# Cer with a 24:3 acyl chain

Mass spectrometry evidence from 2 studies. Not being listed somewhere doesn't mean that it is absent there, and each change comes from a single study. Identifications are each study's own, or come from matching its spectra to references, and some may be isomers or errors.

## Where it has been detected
epididymal adipose tissue (Mus musculus); 1 study
liver (Mus musculus); 1 study
skeletal muscle (Mus musculus); 1 study